Mus musculus Erbin Erbin [Q80TH2] (entries 1 to 167 of 334)

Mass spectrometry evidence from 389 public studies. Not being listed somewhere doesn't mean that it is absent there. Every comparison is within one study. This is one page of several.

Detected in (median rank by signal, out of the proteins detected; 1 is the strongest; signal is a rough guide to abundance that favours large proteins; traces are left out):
* MIN6 cells [#550 of 8300 (1 study)]
* colon epithelium (Mus musculus with Citrobacter rodentium) [#500 of 6300 (1 study)]
* cortical astrocytes [#540 of 6500 (1 study)]
* embryo head [#800 of 7400 (1 study)]
* MH22a cells [#780 of 6300 (1 study)]
* KP-1 cells [#680 of 3600 (1 study)]
* glomeruli [#1300 of 9700 (1 study)]
* B cells [#1200 of 6000 (3 studies, 800 to 3000)]
* ileum [#1200 of 6100 (1 study)]
* proximal colon [#1200 of 5900 (1 study)]
* E0771 cells [#1300 of 6000 (1 study)]
* intestinal crypt (Paneth cell-enriched) [#520 of 1000 (1 study)]
* distal colon [#1300 of 6000 (1 study)]
* intestinal villus [#540 of 1000 (1 study)]
* colon epithelial cells [#1200 of 4700 (5 studies, 320 to 3100)]
* N9 microglia [#1400 of 6300 (1 study)]
* skeletal muscle [#1500 of 6500 (3 studies, 1200 to 3800)]
* kidney glomerulus [#1700 of 8800 (1 study)]
* intestine [#1600 of 7600 (3 studies, 690 to 2400)]
* Th17 cells [#1400 of 6000 (1 study)]
* NSC-34 cells [#1500 of 6300 (1 study)]
* forebrain [#1600 of 7600 (1 study)]
* γδT17 cells [#1500 of 6100 (1 study)]
* B16-F10 cells [#1600 of 7400 (1 study)]
* preosteoclasts [#1500 of 5600 (1 study)]
* thymus [#1800 of 7800 (3 studies, 1700 to 2400)]
* podocytes [#1500 of 5500 (2 studies, 1400 to 1600)]
* liver sinusoidal endothelial cells [#1700 of 6500 (1 study)]
* intestinal epithelial cells [#1800 of 7300 (1 study)]
* mast cells [#1700 of 6600 (1 study)]
* fibroblasts [#1700 of 6400 (2 studies, 1200 to 2300)]
* submandibular gland [#1400 of 3900 (1 study)]
* Neuro-2a cells [#2000 of 7200 (2 studies, 1600 to 2300)]
* stomach [#2100 of 7700 (3 studies, 1400 to 2800)]
* hepatoma cells [#2200 of 8600 (1 study)]
* spleen [#1900 of 6600 (11 studies, middle half 1600 to 2200)]
* pancreatic cancer cells [#2000 of 7100 (1 study)]
* KPK cells [#1500 of 3700 (1 study)]
* activated B cells [#2100 of 7800 (2 studies, 1600 to 2600)]
* intestinal crypts [#1500 of 3800 (2 studies, 1200 to 1800)]
* MutuDC cells [#2000 of 6400 (1 study)]
* sublingual gland [#1500 of 3900 (1 study)]
* lung [#1900 of 5700 (18 studies, middle half 1700 to 2200)]
* fetal liver HSPCs [#1400 of 3300 (1 study)]
* natural killer cells [#1700 of 4600 (1 study)]
* large intestine [#2100 of 7300 (1 study)]
* CD4+ T cells [#2100 of 7100 (5 studies, 1300 to 3500)]
* lung fibroblasts [#2100 of 7100 (1 study)]
* C2C12 myotubes [#1900 of 5400 (2 studies, 1700 to 2100)]
* cortical thymic epithelial cells [#1400 of 2900 (1 study)]
* gastric epithelial cells [#1700 of 4400 (1 study)]
* liver endothelial cells [#1700 of 4100 (1 study)]
* forearm bone [#2100 of 6400 (1 study)]
* preMegE bone marrow progenitors [#1700 of 4200 (1 study)]
* activated splenocytes [#1900 of 5000 (1 study)]
* brain endothelial cells [#2000 of 5500 (3 studies, 2000 to 2800)]
* T cells [#2100 of 6100 (3 studies, 2000 to 4200)]
* small intestine epithelium [#1800 of 4200 (2 studies, 1300 to 2200)]
* gonadal white adipocytes [#2400 of 7600 (1 study)]
* spinal cord macrophages [#2500 of 8400 (1 study)]
* skin fibroblasts [#2100 of 5400 (1 study)]
* lung tumor [#2100 of 5500 (1 study)]
* femur [#2200 of 6200 (1 study)]
* lymph node T cells [#2400 of 7000 (1 study)]
* muscle stem cells [#2400 of 6900 (1 study)]
* bone marrow [#2500 of 7600 (2 studies, 2400 to 2600)]
* hepatocytes [#2400 of 6600 (3 studies, 1700 to 2900)]
* thalamus [#2700 of 8800 (1 study)]
* colon (Mus musculus with Citrobacter rodentium) [#2000 of 4700 (1 study)]
* primary myoblasts [#2300 of 6000 (1 study)]
* cecum [#1900 of 4200 (1 study)]
* jejunum [#2200 of 5400 (3 studies, 1400 to 2500)]
* embryonic fibroblasts [#2500 of 6600 (16 studies, middle half 2100 to 3100)]
* alveolar type 2 cells [#1900 of 3700 (1 study)]
* NIH-3T3 cells [#2400 of 6200 (4 studies, 1800 to 3000)]
* colon [#2100 of 4800 (7 studies, 1900 to 3000)]
* calvarial osteoblasts [#2100 of 4800 (1 study)]
* bone marrow-derived macrophages [#2300 of 5600 (8 studies, middle half 2000 to 2800)]
* naive CD4+ T cells [#1700 of 3000 (2 studies, 1000 to 2400)]
* pelvis [#2500 of 6100 (1 study)]
* spinal cord neural stem cells [#2300 of 5400 (1 study)]
* striatum [#2600 of 6500 (5 studies, 1200 to 3900)]
* T-cell blasts [#2100 of 4100 (1 study)]
* retina [#2700 of 7300 (3 studies, 1900 to 4800)]
* intestinal organoids [#2200 of 4600 (3 studies, 1800 to 2900)]
* macrophages [#2400 of 5500 (2 studies, 1400 to 3400)]
* astrocytes [#2700 of 6800 (2 studies, 1400 to 4000)]
* neural stem cells [#2700 of 6500 (2 studies, 2400 to 2900)]
* lineage-negative bone marrow cells [#2100 of 4000 (1 study)]
* CD8+ T cells [#2700 of 6800 (10 studies, middle half 2000 to 2900)]
* dorsal root ganglion [#2900 of 7900 (3 studies, 2600 to 5700)]
* small intestine [#2600 of 6000 (2 studies, 2400 to 2700)]
* preCFU-E bone marrow progenitors [#2200 of 4400 (1 study)]
* leukemia stem cells [#2600 of 6100 (2 studies)]
* gastrocnemius muscle [#2300 of 4700 (2 studies, 1300 to 3300)]
* kidney [#2600 of 5800 (18 studies, middle half 2000 to 2900)]
* blood progenitor cells [#3100 of 8300 (1 study)]
* IMG microglial cells [#3000 of 7700 (2 studies, 2900 to 3100)]
* spinal cord [#2500 of 5300 (2 studies, 1500 to 3500)]
* C2C12 cells [#2900 of 7200 (1 study)]
* brain [#2800 of 6600 (17 studies, middle half 2600 to 3300)]
* somites [#3000 of 7500 (1 study)]
* MEF cells [#2500 of 5100 (1 study)]
* AML12 cells [#2700 of 5800 (2 studies, 2300 to 3000)]
* mesangial cells [#2100 of 3500 (1 study)]
* heart [#2400 of 4800 (8 studies, middle half 2200 to 3000)]
* lung adenocarcinoma cells [#2600 of 5500 (1 study)]
* subcutaneous adipose tissue [#3300 of 8700 (1 study)]
* liver [#2700 of 6000 (39 studies, middle half 2200 to 3300)]
* nucleus pulposus [#2300 of 4300 (1 study)]
* iKras PDAC cells [#2600 of 5100 (1 study)]
* diaphragm [#2800 of 6100 (1 study)]
* soleus muscle [#2500 of 5000 (2 studies, 1900 to 3100)]
* embryonic stem cells [#3000 of 6800 (4 studies, 2800 to 4200)]
* pancreatic epithelial cells [#2600 of 5400 (1 study)]
* AML cells [#2700 of 5600 (1 study)]
* hippocampal neurons [#3100 of 7300 (2 studies, 2600 to 3600)]
* anterior presomitic mesoderm [#3200 of 7500 (1 study)]
* LLC cells [#2700 of 5500 (1 study)]
* Th2 cells [#3100 of 7200 (2 studies, 3000 to 3200)]
* tenocytes [#2900 of 6200 (1 study)]
* visceral adipose tissue [#3500 of 8700 (1 study)]
* heart left ventricle [#2700 of 5100 (2 studies, 1800 to 3600)]
* epididymal white adipose tissue [#3000 of 6200 (3 studies, 2600 to 3400)]
* spleen B cells [#2900 of 5900 (2 studies, 2700 to 3100)]
* kidney medullary cells [#2500 of 4200 (1 study)]
* bone marrow inflammatory monocytes [#3100 of 6700 (1 study)]
* cortical neurons [#3500 of 8600 (1 study)]
* blood basophils [#2300 of 3700 (1 study)]
* glomerular endothelial cells [#2400 of 4000 (1 study)]
* sciatic nerve [#3200 of 6700 (4 studies, 2000 to 3500)]
* glomerulus [#3100 of 6200 (4 studies, 1600 to 3200)]
* mIMCD-3 cells [#2800 of 5100 (2 studies, 2200 to 3400)]
* adipose tissue [#3200 of 6500 (1 study)]
* cultured microglia [#3400 of 7000 (1 study)]
* ovary [#3300 of 6900 (2 studies, 3000 to 3700)]
* bone marrow neutrophils [#2600 of 4100 (2 studies)]
* spleen T cells [#2300 of 3300 (1 study)]
* bone marrow pro/pre-B cells [#2600 of 4200 (1 study)]
* prefrontal cortex [#3200 of 6200 (3 studies, 2700 to 3400)]
* primary hepatocytes [#2900 of 4900 (2 studies, 2500 to 3200)]
* muscle [#2400 of 3500 (2 studies)]
* microglia [#3200 of 6000 (7 studies, 1700 to 3400)]
* posterior presomitic mesoderm [#3500 of 7400 (1 study)]
* lung neutrophils [#2600 of 4200 (1 study)]
* induced regulatory T cells [#2500 of 3800 (1 study)]
* cytotoxic T cells [#3400 of 6700 (4 studies, 2800 to 3600)]
* naive CD8+ T cells [#2900 of 4700 (2 studies, 2800 to 3100)]
* pancreatic islets [#3900 of 8500 (2 studies, 3800 to 4100)]
* thoracic aorta [#3800 of 7900 (1 study)]
* hippocampus [#3500 of 6500 (13 studies, middle half 2200 to 4600)]
* paw skin [#3600 of 6900 (2 studies, 3400 to 3700)]
* bone marrow monocytes [#2800 of 4100 (1 study)]
* gonadal adipose tissue [#3500 of 6400 (1 study)]
* cortical cultures [#2900 of 4200 (1 study)]
* cerebral cortex [#3600 of 6800 (7 studies, 2400 to 4800)]
* subcutaneous white adipose tissue [#3500 of 6100 (3 studies, 3100 to 3900)]
* CLU177 cells [#2900 of 4100 (1 study)]
* kidney tubules [#3500 of 6100 (2 studies, 3200 to 3800)]
* nucleus accumbens [#3300 of 5400 (1 study)]
* blood myeloid cells [#3500 of 6000 (1 study)]
* immortalized macrophages [#3200 of 4900 (1 study)]
* B16 cells [#3400 of 5600 (1 study)]
* Hoxb8-derived macrophages [#3000 of 4300 (1 study)]
* LM3 cells [#3400 of 5800 (1 study)]
* activated CD4+ T cells [#3000 of 4400 (1 study)]
* liver-recruited macrophages [#3100 of 4600 (1 study)]